## dUTP

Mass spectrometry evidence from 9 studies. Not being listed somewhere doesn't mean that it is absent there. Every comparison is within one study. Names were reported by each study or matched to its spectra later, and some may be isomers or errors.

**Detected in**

infected red blood cells (Plasmodium falciparum with Homo sapiens); 2 studies
pancreas (Homo sapiens); 1 study
MIA PaCa-2 cells (Homo sapiens); 1 study
liver (Mus musculus); 1 study
hematopoietic stem and progenitor cells (Mus musculus); 1 study
thymus (Mus musculus); 1 study
blood serum (Mus musculus); 1 study

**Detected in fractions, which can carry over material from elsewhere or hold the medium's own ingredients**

reactor water, culture medium (microbial community); 1 study